Slc30a7 Zinc transporter 7 in Rattus norvegicus [Q5BJM8]

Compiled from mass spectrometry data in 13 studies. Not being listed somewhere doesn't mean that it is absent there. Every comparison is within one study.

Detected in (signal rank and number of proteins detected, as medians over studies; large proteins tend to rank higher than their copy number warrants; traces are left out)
submandibular gland  rank 650 of 4700 (1 study)
bone marrow mesenchymal stromal cells  rank 2400 of 7300 (1 study)
NR8383 cells  rank 2400 of 6000 (1 study)
spinal cord  rank 2000 of 3900 (2 studies, 750 to 3300)
glomerulus  rank 2900 of 6200 (1 study)
INS-1E cells  rank 3700 of 10000 (1 study)
kidney tubules  rank 3400 of 5900 (1 study)
primitive heart tube  rank 4000 of 7100 (1 study)
heart primordium  rank 4300 of 7200 (1 study)
cultured neuronal cells  rank 4300 of 6300 (1 study)

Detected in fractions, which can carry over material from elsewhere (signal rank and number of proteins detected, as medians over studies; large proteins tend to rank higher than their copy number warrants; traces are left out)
L6 myoblasts, membranes  rank 1200 of 6200 (1 study)
INS-1E cells, membranes  rank 2000 of 9300 (1 study)
liver, microsomes  rank 1500 of 5400 (1 study)

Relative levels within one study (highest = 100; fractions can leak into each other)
fractions of INS-1E cells: membranes 100, nucleus 52, whole 42

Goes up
angiotumoroids of primary rat breast tumor cells co-cultured with adipose-derived microvascular fragments in low-attachment culture vs spheroids of rat adipose-derived microvascular fragments grown in low-attachment culture; angiotumoroid (tumor cells plus microvascular fragments) vs microvascular fragment spheroid: 1.9× (n=4)

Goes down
membrane-enriched fraction of rat L6 myoblast cell line differentiated into myotubes; 3 days of differentiation vs undifferentiated myoblasts: 1.8× (n=3)
membrane-enriched fraction of rat L6 myoblast cell line differentiated into myotubes; 7-day myotubes vs undifferentiated myoblasts: 2.6× (n=3)

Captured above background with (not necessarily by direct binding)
RFP-Trap pull-downs from neonatal rat ventricular myocytes; PDE3A1-mCherry pull-down vs mCherry alone: quantified only in PDE3A1 bait (n=3)

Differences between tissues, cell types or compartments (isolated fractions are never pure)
Rattus norvegicus INS-1E cells; membrane fraction vs total lysate: 1.9× higher (n=3)